**Mus musculus Galnt4 (Polypeptide N-acetylgalactosaminyltransferase 4)**

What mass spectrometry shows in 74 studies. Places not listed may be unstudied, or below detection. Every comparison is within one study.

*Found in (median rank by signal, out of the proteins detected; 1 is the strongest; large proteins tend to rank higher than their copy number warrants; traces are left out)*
colon epithelial cells [no. 580 of 5800 (4 studies, 350 to 1000)]
colon epithelium (Mus musculus with Citrobacter rodentium) [no. 640 of 6300 (1 study)]
glomeruli [no. 870 of 9700 (1 study)]
gastric epithelial cells [no. 590 of 4400 (1 study)]
Paneth cells [no. 630 of 4600 (1 study)]
Paneth cells (Mus musculus with Salmonella enterica) [no. 650 of 4600 (1 study)]
intestinal crypts [no. 590 of 3800 (2 studies, 480 to 700)]
proximal colon [no. 880 of 5900 (1 study)]
intestinal epithelial cells [no. 1000 of 7300 (1 study)]
distal colon [no. 1200 of 6000 (1 study)]
large intestine [no. 1500 of 7300 (1 study)]
sublingual gland [no. 1200 of 3900 (1 study)]
colon (Mus musculus with Citrobacter rodentium) [no. 1300 of 4700 (1 study)]
stomach [no. 1900 of 7700 (3 studies, 1800 to 3000)]
fetal liver HSPCs [no. 1400 of 3800 (1 study)]
ileum [no. 1900 of 6100 (1 study)]
small intestine [no. 1900 of 6000 (2 studies, 1100 to 2800)]
colon [no. 1600 of 3700 (10 studies, middle half 1500 to 1700)]
cecum [no. 1800 of 4200 (1 study)]
Hepa 1-6 cells [no. 2400 of 7800 (1 study)]
intestine [no. 2500 of 6200 (2 studies, 2300 to 2600)]
small intestine epithelium [no. 2300 of 4900 (1 study)]
jejunum [no. 2900 of 7600 (2 studies, 2200 to 3500)]
bone marrow-derived macrophages [no. 3300 of 8000 (2 studies, 1300 to 5200)]
sperm [no. 2400 of 4200 (1 study)]
spinal cord neural stem cells [no. 2900 of 5400 (1 study)]
microglia [no. 3700 of 7400 (3 studies, 3300 to 6600)]
intestinal organoids [no. 3200 of 5300 (2 studies, 2300 to 4000)]
fibroblasts [no. 4000 of 7900 (1 study)]
spinal cord macrophages [no. 4200 of 8400 (1 study)]
ML-1 cells [no. 3900 of 7000 (1 study)]
tenocytes [no. 3800 of 6200 (1 study)]
pancreas [no. 4400 of 7900 (1 study)]
spinal cord stem cell cultures [no. 4400 of 7700 (1 study)]
retina [no. 4600 of 7300 (1 study)]
embryonic fibroblasts [no. 4800 of 7700 (5 studies, 4300 to 5200)]
pancreatic islets [no. 5000 of 8500 (2 studies)]
hepatocytes [no. 4800 of 7100 (2 studies, 4500 to 5000)]
liver [no. 5500 of 8300 (6 studies, 3400 to 6200)]
hepatoma cells [no. 5700 of 8600 (1 study)]
kidney [no. 7200 of 11000 (1 study)]

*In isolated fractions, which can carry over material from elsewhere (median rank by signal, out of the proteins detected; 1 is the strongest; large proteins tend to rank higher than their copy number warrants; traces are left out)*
8661 pancreatic cancer cells, culture medium [no. 130 of 2600 (1 study)]
intestine, integral membranes [no. 260 of 1900 (1 study)]

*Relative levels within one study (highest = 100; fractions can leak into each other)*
microglia 100, cultured microglia 13, BV-2 cells 1
large intestine 100, stomach 85, small intestine 41, bone marrow 19, down to spleen 12
fractions of 4T1 cells: motile vesicles 100, 2800 g pellet 42, blebbisomes 35, small extracellular vesicles 14, down to large extracellular vesicles 11

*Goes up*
conditioned medium of lethally irradiated mouse 3T3-J2 fibroblast feeder cells; low-quality vs standard-quality feeder layer, medium at 16 h: 2.6× (n=3)
B cells purified from lymph nodes of adult C57BL/6 mice; anti-CD40 (40 h) vs naive: quantified only in CD40 (n=3)
B cells purified from lymph nodes of adult C57BL/6 mice; anti-CD40 + IL-4 (40 h) vs naive: quantified only in CD40 + IL-4 (n=3)
B cells purified from lymph nodes of adult C57BL/6 mice; anti-IgM (40 h) vs naive: quantified only in IgM (n=3)
primary CD4+ T cells from mice transduced with an empty vector; CD3/CD28 activation for 24 h vs non-stimulated, empty vector: 1.9× (n=4)
primary CD4+ T cells from mice transduced with an empty vector; CD3/CD28 activation for 48 h vs non-stimulated, empty vector: 2.5× (n=4)
mouse embryonic fibroblasts and early iPSC colonies during reprogramming with Yamanaka factors; CYLD-deficient vs wild-type, day 4 of reprogramming: 1.5× (n=3)
RAW264.7-Dox-Cas9 mouse macrophage cells with Cas9 induced by doxycycline; LPS vs untreated, in ROSA control knockout cells: 3.8× (n=3)

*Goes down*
secreted proteins in concentrated culture supernatant of mouse 9091 pancreatic cancer cells; trametinib plus nintedanib (3 days) vs untreated: 4.3× (n=3)
secreted proteins in concentrated culture supernatant of mouse 9091 pancreatic cancer cells; trametinib plus nintedanib (7 days) vs untreated: 5× (n=3)
splenic follicular B cells from mice, sorted and activated in culture with anti-IgM and IL-4 for 24 h; Myc knockout vs control: 2.7× (n=3)
splenic CD23+ B cells from mice, purified and stimulated in vitro; TLR9 ligand added vs none, in wild-type B cells stimulated with anti-IgM and anti-CD40: 1.4× (n=4)
splenic CD23+ B cells from mice, purified and stimulated in vitro; TLR9 ligand added vs none, in Rock1 knockout B cells stimulated with anti-IgM and anti-CD40: 1.6× (n=4)
isolated colonic epithelial cells of mice; epithelial Dhps deletion vs floxed control, both infected with Citrobacter rodentium: 1.6× (n=3)
kidney of C57BL/6J mice; 4 weeks vs 1 week of age: 1.7× (n=10)
mouse MBEC4 brain microvascular endothelial cells; low arginine vs normal arginine medium, both with DMSO: quantified only in DMSO control (n=3)
proximal colon of mice; treated vs untreated: 1.6× (n=8)

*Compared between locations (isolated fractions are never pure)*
extracellular vesicles from mouse 4T1 breast cancer cells; MoVes vs small EVs: 7.2× higher (n=3)
extracellular vesicles from mouse 4T1 breast cancer cells; MoVes vs large EVs: 7.4× higher (n=3)
Mus musculus; cTECs vs mTECs: 1.5× lower (n=3)